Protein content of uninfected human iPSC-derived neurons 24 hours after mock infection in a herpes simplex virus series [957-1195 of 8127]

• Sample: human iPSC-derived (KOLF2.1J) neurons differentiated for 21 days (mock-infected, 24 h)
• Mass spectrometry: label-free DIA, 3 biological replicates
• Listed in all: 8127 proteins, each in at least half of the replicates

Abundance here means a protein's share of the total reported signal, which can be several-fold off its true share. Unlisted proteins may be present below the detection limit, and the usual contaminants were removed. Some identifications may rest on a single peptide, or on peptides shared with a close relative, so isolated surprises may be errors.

rank	symbol	accession	description	share (%)	detected_in
957	PIP4K2B	P78356	Phosphatidylinositol 5-phosphate 4-kinase type-2 beta	0.013	3/3
958	CBR1	P16152	Carbonyl reductase [NADPH] 1	0.013	3/3
959	AGK	Q53H12	Acylglycerol kinase, mitochondrial	0.013	3/3
960	RAP2C/RAP2B/RAP2A	Q9Y3L5	Ras-related protein Rap-2c	0.013	3/3
961	EIF3B	P55884	Eukaryotic translation initiation factor 3 subunit B	0.013	3/3
962	MARK2	Q7KZI7	Serine/threonine-protein kinase MARK2	0.013	3/3
963	SNRNP200	O75643	U5 small nuclear ribonucleoprotein 200 kDa helicase	0.013	3/3
964	AP3D1	O14617	AP-3 complex subunit delta-1	0.013	3/3
965	WDR77	Q9BQA1	Methylosome protein WDR77	0.013	3/3
966	NT5DC2	Q9H857	5'-nucleotidase domain-containing protein 2	0.013	3/3
967	ALMS1	Q8TCU4	Centrosome-associated protein ALMS1	0.013	2/3
968	FAHD1	Q6P587	Oxaloacetate tautomerase FAHD1, mitochondrial	0.013	3/3
969	NFASC	O94856	Neurofascin	0.013	3/3
970	TIPRL	O75663	TIP41-like protein	0.013	3/3
971	FSD1	Q9BTV5	Fibronectin type III and SPRY domain-containing protein 1	0.012	3/3
972	CISD2	Q8N5K1	CDGSH iron-sulfur domain-containing protein 2	0.012	3/3
973	SARM1	Q6SZW1	NAD(+) hydrolase SARM1	0.012	3/3
974	KPNA6	O60684	Importin subunit alpha-7	0.012	3/3
975	FBXO2	Q9UK22	F-box only protein 2	0.012	3/3
976	ASAH1	Q13510	Acid ceramidase	0.012	3/3
977	SNX4	O95219	Sorting nexin-4	0.012	3/3
978	NCAM2	O15394	Neural cell adhesion molecule 2	0.012	3/3
979	ENDOD1	O94919	Endonuclease domain-containing 1 protein	0.012	3/3
980	CRK	P46108	Adapter molecule crk	0.012	3/3
981	ATP6V1D	Q9Y5K8	V-type proton ATPase subunit D	0.012	3/3
982	PPIL1	Q9Y3C6	Peptidyl-prolyl cis-trans isomerase-like 1	0.012	3/3
983	NUDC	Q9Y266	Nuclear migration protein nudC	0.012	3/3
984	PITHD1	Q9GZP4	PITH domain-containing protein 1	0.012	3/3
985	GSR	P00390	Glutathione reductase, mitochondrial	0.012	3/3
986	SDHB	P21912	Succinate dehydrogenase [ubiquinone] iron-sulfur subunit, mitochondrial	0.012	3/3
987	POTEI/POTEJ/POTEF/…	P0CG38	POTE ankyrin domain family member I	0.012	3/3
988	TOLLIP	Q9H0E2	Toll-interacting protein	0.012	3/3
989	RAB2B	Q8WUD1	Ras-related protein Rab-2B	0.012	3/3
990	EIF2B3	Q9NR50	Translation initiation factor eIF2B subunit gamma	0.012	3/3
991	AIMP2	Q13155	Aminoacyl tRNA synthase complex-interacting multifunctional protein 2	0.012	3/3
992	PABPN1/PABPN1L	Q86U42	Polyadenylate-binding protein 2	0.012	3/3
993	PCBP3	P57721	Poly(rC)-binding protein 3	0.012	3/3
994	GNA13	Q14344	Guanine nucleotide-binding protein subunit alpha-13	0.012	3/3
995	CAMKV	Q8NCB2	CaM kinase-like vesicle-associated protein	0.012	3/3
996	EIF5	P55010	Eukaryotic translation initiation factor 5	0.012	3/3
997	PPP2R5B	Q15173	Serine/threonine-protein phosphatase 2A 56 kDa regulatory subunit beta isoform	0.012	3/3
998	SUGT1	Q9Y2Z0	Protein SGT1 homolog	0.012	3/3
999	ASMTL	O95671	Probable bifunctional dTTP/UTP pyrophosphatase/methyltransferase protein	0.012	3/3
1000	GLS	O94925	Glutaminase kidney isoform, mitochondrial	0.012	3/3
1001	TXN	P10599	Thioredoxin	0.012	3/3
1002	CAD	P27708	Multifunctional protein CAD	0.012	3/3
1003	GPD2	P43304	Glycerol-3-phosphate dehydrogenase, mitochondrial	0.012	3/3
1004	ATP5MJ	P56378	ATP synthase F(0) complex subunit j, mitochondrial	0.012	3/3
1005	H1-10	Q92522	Histone H1.10	0.012	3/3
1006	NEGR1	Q7Z3B1	Neuronal growth regulator 1	0.012	3/3
1007	CAP2	P40123	Adenylyl cyclase-associated protein 2	0.012	3/3
1008	CLIC4	Q9Y696	Chloride intracellular channel protein 4	0.012	3/3
1009	SAP18	O00422	Histone deacetylase complex subunit SAP18	0.012	3/3
1010	COMT	P21964	Catechol O-methyltransferase	0.012	3/3
1011	TRA2A	Q13595	Transformer-2 protein homolog alpha	0.012	3/3
1012	CYP51A1	Q16850	Lanosterol 14-alpha demethylase	0.012	3/3
1013	CISD1	Q9NZ45	CDGSH iron-sulfur domain-containing protein 1	0.012	3/3
1014	HNRNPUL1	Q9BUJ2	Heterogeneous nuclear ribonucleoprotein U-like protein 1	0.012	3/3
1015	HADH	Q16836	Hydroxyacyl-coenzyme A dehydrogenase, mitochondrial	0.012	3/3
1016	EIF2S3/EIF2S3B	P41091	Eukaryotic translation initiation factor 2 subunit 3	0.012	3/3
1017	PLPPR3	Q6T4P5	Phospholipid phosphatase-related protein type 3	0.012	3/3
1018	CUL3	Q13618	Cullin-3	0.012	3/3
1019	ATAD1	Q8NBU5	Outer mitochondrial transmembrane helix translocase	0.012	3/3
1020	RHOB	P62745	Rho-related GTP-binding protein RhoB	0.012	3/3
1021	MTDH	Q86UE4	Protein LYRIC	0.012	3/3
1022	DERL1	Q9BUN8	Derlin-1	0.012	3/3
1023	EFTUD2	Q15029	116 kDa U5 small nuclear ribonucleoprotein component	0.012	3/3
1024	RAB5A	P20339	Ras-related protein Rab-5A	0.012	3/3
1025	PCYOX1L	Q8NBM8	Prenylcysteine oxidase 1-like	0.012	3/3
1026	RBM8A	Q9Y5S9	RNA-binding protein 8A	0.012	3/3
1027	COPG2	Q9UBF2	Coatomer subunit gamma-2	0.012	3/3
1028	HUWE1	Q7Z6Z7	E3 ubiquitin-protein ligase HUWE1	0.012	3/3
1029	IRGQ	Q8WZA9	Immunity-related GTPase family Q protein	0.012	3/3
1030	ATP9A	O75110	Probable phospholipid-transporting ATPase IIA	0.012	3/3
1031	PDCD6IP	Q8WUM4	Programmed cell death 6-interacting protein	0.012	3/3
1032	LONP1	P36776	Lon protease homolog, mitochondrial	0.012	3/3
1033	COPS3	Q9UNS2	COP9 signalosome complex subunit 3	0.012	3/3
1034	STT3A	P46977	Dolichyl-diphosphooligosaccharide--protein glycosyltransferase subunit STT3A	0.012	3/3
1035	RHEB	Q15382	GTP-binding protein Rheb	0.012	3/3
1036	LANCL1	O43813	Glutathione S-transferase LANCL1	0.012	3/3
1037	DRAP1	Q14919	Dr1-associated corepressor	0.012	3/3
1038	FBL	P22087	rRNA 2'-O-methyltransferase fibrillarin	0.012	3/3
1039	NAA15	Q9BXJ9	N-alpha-acetyltransferase 15, NatA auxiliary subunit	0.012	3/3
1040	ALDH4A1	P30038	Delta-1-pyrroline-5-carboxylate dehydrogenase, mitochondrial	0.012	3/3
1041	HNRNPF	P52597	Heterogeneous nuclear ribonucleoprotein F	0.012	3/3
1042	PPAT	Q06203	Amidophosphoribosyltransferase	0.012	3/3
1043	EIF3F	O00303	Eukaryotic translation initiation factor 3 subunit F	0.012	3/3
1044	GSTM2/GSTM4/GSTM1	P28161	Glutathione S-transferase Mu 2	0.012	3/3
1045	CYB5R1	Q9UHQ9	NADH-cytochrome b5 reductase 1	0.012	3/3
1046	TMEM11	P17152	Transmembrane protein 11, mitochondrial	0.012	3/3
1047	PTPN1	P18031	Tyrosine-protein phosphatase non-receptor type 1	0.012	3/3
1048	ACAA2	P42765	3-ketoacyl-CoA thiolase, mitochondrial	0.011	3/3
1049	SPCS2	Q15005	Signal peptidase complex subunit 2	0.011	3/3
1050	ASNS	P08243	Asparagine synthetase [glutamine-hydrolyzing]	0.011	3/3
1051	TRIO	O75962	Triple functional domain protein	0.011	3/3
1052	NAXE	Q8NCW5	NAD(P)H-hydrate epimerase	0.011	3/3
1053	DLAT	P10515	Dihydrolipoyllysine-residue acetyltransferase component of pyruvate dehydrogenase complex, mitochondrial	0.011	3/3
1054	QARS1	P47897	Glutamine--tRNA ligase	0.011	3/3
1055	SEC23A	Q15436	Protein transport protein Sec23A	0.011	3/3
1056	MYO1C	O00159	Unconventional myosin-Ic	0.011	3/3
1057	COPS2	P61201	COP9 signalosome complex subunit 2	0.011	3/3
1058	PGRMC1	O00264	Membrane-associated progesterone receptor component 1	0.011	3/3
1059	CLIP2	Q9UDT6	CAP-Gly domain-containing linker protein 2	0.011	3/3
1060	PSMD8	P48556	26S proteasome non-ATPase regulatory subunit 8	0.011	3/3
1061	TNPO2	O14787	Transportin-2	0.011	3/3
1062	SACM1L	Q9NTJ5	Phosphatidylinositol-3-phosphatase SAC1	0.011	3/3
1063	SUGP2	Q8IX01	SURP and G-patch domain-containing protein 2	0.011	3/3
1064	MAP1S	Q66K74	Microtubule-associated protein 1S	0.011	3/3
1065	CTNNB1	P35222	Catenin beta-1	0.011	3/3
1066	EXOC4	Q96A65	Exocyst complex component 4	0.011	3/3
1067	GTF2I	P78347	General transcription factor II-I	0.011	3/3
1068	HNRNPLL	Q8WVV9	Heterogeneous nuclear ribonucleoprotein L-like	0.011	3/3
1069	TFG	Q92734	Protein TFG	0.011	3/3
1070	PRKCE	Q02156	Protein kinase C epsilon type	0.011	3/3
1071	SRSF11	Q05519	Serine/arginine-rich splicing factor 11	0.011	3/3
1072	FIS1	Q9Y3D6	Mitochondrial fission 1 protein	0.011	3/3
1073	FLNC	Q14315	Filamin-C	0.011	3/3
1074	CSNK2B	P67870	Casein kinase II subunit beta	0.011	3/3
1075	DBNL	Q9UJU6	Drebrin-like protein	0.011	3/3
1076	BSCL2	Q96G97	Seipin	0.011	3/3
1077	HPRT1	P00492	Hypoxanthine-guanine phosphoribosyltransferase	0.011	3/3
1078	PSMD4	P55036	26S proteasome non-ATPase regulatory subunit 4	0.011	3/3
1079	ABAT	P80404	4-aminobutyrate aminotransferase, mitochondrial	0.011	3/3
1080	GNL1	P36915	Guanine nucleotide-binding protein-like 1	0.011	3/3
1081	CNRIP1	Q96F85	CB1 cannabinoid receptor-interacting protein 1	0.011	3/3
1082	NDUFB6	O95139	NADH dehydrogenase [ubiquinone] 1 beta subcomplex subunit 6	0.011	3/3
1083	NDUFV1	P49821	NADH dehydrogenase [ubiquinone] flavoprotein 1, mitochondrial	0.011	3/3
1084	NAMPT	P43490	Nicotinamide phosphoribosyltransferase	0.011	3/3
1085	CUL2	Q13617	Cullin-2	0.011	3/3
1086	STT3B	Q8TCJ2	Dolichyl-diphosphooligosaccharide--protein glycosyltransferase subunit STT3B	0.011	3/3
1087	SNU13	P55769	NHP2-like protein 1	0.011	3/3
1088	ELAVL3	Q14576	ELAV-like protein 3	0.011	3/3
1089	USO1	O60763	General vesicular transport factor p115	0.011	3/3
1090	AHCYL2	Q96HN2	Adenosylhomocysteinase 3	0.011	3/3
1091	SYNGR3	O43761	Synaptogyrin-3	0.011	3/3
1092	NEDD8	Q15843	Ubiquitin-like protein NEDD8	0.011	3/3
1093	AP3M1	Q9Y2T2	AP-3 complex subunit mu-1	0.011	3/3
1094	DIRAS1	O95057	GTP-binding protein Di-Ras1	0.011	3/3
1095	NIPSNAP2	O75323	Protein NipSnap homolog 2	0.011	3/3
1096	ALDH5A1	P51649	Succinate-semialdehyde dehydrogenase, mitochondrial	0.011	3/3
1097	MYG1	Q9HB07	MYG1 exonuclease	0.011	3/3
1098	ELOB	Q15370	Elongin-B	0.011	3/3
1099	WDR82	Q6UXN9	WD repeat-containing protein 82	0.011	3/3
1100	CSNK2A2	P19784	Casein kinase II subunit alpha'	0.011	3/3
1101	CD47	Q08722	Leukocyte surface antigen CD47	0.011	3/3
1102	PSAP	P07602	Prosaposin	0.011	3/3
1103	HM13	Q8TCT9	Signal peptide peptidase	0.011	3/3
1104	ASS1	P00966	Argininosuccinate synthase	0.011	3/3
1105	ATP6V0C	P27449	V-type proton ATPase 16 kDa proteolipid subunit c	0.011	3/3
1106	ELOC	Q15369	Elongin-C	0.011	3/3
1107	USP9Y/USP9X	O00507	Ubiquitin carboxyl-terminal hydrolase 9Y	0.011	3/3
1108	ALDH18A1	P54886	Delta-1-pyrroline-5-carboxylate synthase	0.011	3/3
1109	ATAD3A	Q9NVI7	ATPase family AAA domain-containing protein 3A	0.011	3/3
1110	CDC37	Q16543	Hsp90 co-chaperone Cdc37	0.01	3/3
1111	EIF1AX/EIF1AY	P47813	Eukaryotic translation initiation factor 1A, X-chromosomal	0.01	3/3
1112	CSDE1	O75534	Cold shock domain-containing protein E1	0.01	3/3
1113	AK3	Q9UIJ7	GTP:AMP phosphotransferase AK3, mitochondrial	0.01	3/3
1114	AP3B1/AP3B2	O00203	AP-3 complex subunit beta-1	0.01	3/3
1115	GSS	P48637	Glutathione synthetase	0.01	3/3
1116	SRSF6	Q13247	Serine/arginine-rich splicing factor 6	0.01	3/3
1117	TUT4	Q5TAX3	Terminal uridylyltransferase 4	0.01	3/3
1118	DUSP3	P51452	Dual specificity protein phosphatase 3	0.01	3/3
1119	LARP1	Q6PKG0	La-related protein 1	0.01	3/3
1120	PLXNA1/PLXNA2	Q9UIW2	Plexin-A1	0.01	3/3
1121	HSD17B4	P51659	Peroxisomal multifunctional enzyme type 2	0.01	3/3
1122	PDXP	Q96GD0	Chronophin	0.01	3/3
1123	SLC17A6	Q9P2U8	Vesicular glutamate transporter 2	0.01	3/3
1124	EBP	Q15125	3-beta-hydroxysteroid-Delta(8),Delta(7)-isomerase	0.01	3/3
1125	GGH	Q92820	Gamma-glutamyl hydrolase	0.01	3/3
1126	MTCH1	Q9NZJ7	Mitochondrial carrier homolog 1	0.01	3/3
1127	LETM1	O95202	Mitochondrial proton/calcium exchanger protein	0.01	3/3
1128	CAPN1	P07384	Calpain-1 catalytic subunit	0.01	3/3
1129	NUDT11/NUDT4B/NUDT4/…	Q96G61	Diphosphoinositol polyphosphate phosphohydrolase 3-beta	0.01	3/3
1130	ERLIN2	O94905	Erlin-2	0.01	3/3
1131	GNPDA1/GNPDA2	P46926	Glucosamine-6-phosphate deaminase 1	0.01	3/3
1132	NT5C2	P49902	Cytosolic purine 5'-nucleotidase	0.01	3/3
1133	SF3B3	Q15393	Splicing factor 3B subunit 3	0.01	3/3
1134	SH3BGRL3	Q9H299	SH3 domain-binding glutamic acid-rich-like protein 3	0.01	3/3
1135	TIAL1/TIA1	Q01085	Nucleolysin TIAR	0.01	3/3
1136	THAP5	Q7Z6K1	THAP domain-containing protein 5	0.01	3/3
1137	ACACA	Q13085	Acetyl-CoA carboxylase 1	0.01	3/3
1138	SRP68	Q9UHB9	Signal recognition particle subunit SRP68	0.01	3/3
1139	CACYBP	Q9HB71	Calcyclin-binding protein	0.01	3/3
1140	SMARCA5/SMARCA1	O60264	SWI/SNF-related matrix-associated actin-dependent regulator of chromatin subfamily A member 5	0.01	3/3
1141	RTCA	O00442	RNA 3'-terminal phosphate cyclase	0.01	3/3
1142	KPNA2	P52292	Importin subunit alpha-1	0.01	3/3
1143	MMS19	Q96T76	MMS19 nucleotide excision repair protein homolog	0.01	3/3
1144	SYT7	O43581	Synaptotagmin-7	0.01	3/3
1145	ISOC1	Q96CN7	Isochorismatase domain-containing protein 1	0.01	3/3
1146	GAPVD1	Q14C86	GTPase-activating protein and VPS9 domain-containing protein 1	0.01	3/3
1147	CTBP2	P56545	C-terminal-binding protein 2	0.01	3/3
1148	TWF1	Q12792	Twinfilin-1	0.01	3/3
1149	SNX1/SNX2	Q13596	Sorting nexin-1	0.01	3/3
1150	RBBP4	Q09028	Histone-binding protein RBBP4	0.01	3/3
1151	NIT1	Q86X76	Deaminated glutathione amidase	0.01	3/3
1152	FAM98B	Q52LJ0	Protein FAM98B	0.01	3/3
1153	EML4	Q9HC35	Echinoderm microtubule-associated protein-like 4	0.01	3/3
1154	ERC1	Q8IUD2	ELKS/Rab6-interacting/CAST family member 1	0.01	3/3
1155	FEN1	P39748	Flap endonuclease 1	0.01	3/3
1156	GPX4	P36969	Phospholipid hydroperoxide glutathione peroxidase GPX4	0.01	3/3
1157	PNP	P00491	Purine nucleoside phosphorylase	0.01	3/3
1158	GSPT1/GSPT2	P15170	Eukaryotic peptide chain release factor GTP-binding subunit ERF3A	0.01	3/3
1159	COPZ1	P61923	Coatomer subunit zeta-1	0.01	3/3
1160	ACSL3	O95573	Fatty acid CoA ligase Acsl3	0.01	3/3
1161	ADSS2	P30520	Adenylosuccinate synthetase isozyme 2	0.0099	3/3
1162	SUPT16H	Q9Y5B9	FACT complex subunit SPT16	0.0099	3/3
1163	DPM1	O60762	Dolichol-phosphate mannosyltransferase subunit 1	0.0099	3/3
1164	LAMP2	P13473	Lysosome-associated membrane glycoprotein 2	0.0099	3/3
1165	NDUFA10	O95299	NADH dehydrogenase [ubiquinone] 1 alpha subcomplex subunit 10, mitochondrial	0.0099	3/3
1166	BCAM	P50895	Basal cell adhesion molecule	0.0099	3/3
1167	MT-ND1	P03886	NADH-ubiquinone oxidoreductase chain 1	0.0099	3/3
1168	RPS6KA3	P51812	Ribosomal protein S6 kinase alpha-3	0.0099	3/3
1169	GDPD1	Q8N9F7	Lysophospholipase D GDPD1	0.0099	3/3
1170	PACS1	Q6VY07	Phosphofurin acidic cluster sorting protein 1	0.0098	3/3
1171	ERGIC1	Q969X5	Endoplasmic reticulum-Golgi intermediate compartment protein 1	0.0098	3/3
1172	ERO1A	Q96HE7	ERO1-like protein alpha	0.0098	3/3
1173	MPZL1	O95297	Myelin protein zero-like protein 1	0.0098	3/3
1174	KIF21A	Q7Z4S6	Kinesin-like protein KIF21A	0.0098	3/3
1175	EIF3H	O15372	Eukaryotic translation initiation factor 3 subunit H	0.0098	3/3
1176	IDH3A	P50213	Isocitrate dehydrogenase [NAD] subunit alpha, mitochondrial	0.0098	3/3
1177	SEC11C	Q9BY50	Signal peptidase complex catalytic subunit SEC11C	0.0098	3/3
1178	NXN	Q6DKJ4	Nucleoredoxin	0.0098	3/3
1179	DCXR	Q7Z4W1	L-xylulose reductase	0.0098	3/3
1180	LRRC57	Q8N9N7	Leucine-rich repeat-containing protein 57	0.0098	3/3
1181	SNX30	Q5VWJ9	Sorting nexin-30	0.0097	3/3
1182	CRTAC1	Q9NQ79	Cartilage acidic protein 1	0.0097	3/3
1183	MESD	Q14696	LRP chaperone MESD	0.0097	3/3
1184	LUC7L3	O95232	Luc7-like protein 3	0.0097	3/3
1185	ATP6V1G2	O95670	V-type proton ATPase subunit G 2	0.0097	3/3
1186	UBA6	A0AVT1	Ubiquitin-like modifier-activating enzyme 6	0.0097	3/3
1187	MOGS	Q13724	Mannosyl-oligosaccharide glucosidase	0.0097	3/3
1188	SHTN1	A0MZ66	Shootin-1	0.0097	3/3
1189	ACOT9	Q9Y305	Acyl-coenzyme A thioesterase 9, mitochondrial	0.0097	3/3
1190	AP1S1/AP1S3/AP1S2	P61966	AP-1 complex subunit sigma-1A	0.0097	3/3
1191	MAP2K1	Q02750	Dual specificity mitogen-activated protein kinase kinase 1	0.0096	3/3
1192	BSG	P35613	Basigin	0.0096	3/3
1193	CYC1	P08574	Cytochrome c1, heme protein, mitochondrial	0.0096	3/3
1194	SMAP1	Q8IYB5	Stromal membrane-associated protein 1	0.0096	3/3
1195	FAF2	Q96CS3	FAS-associated factor 2	0.0096	3/3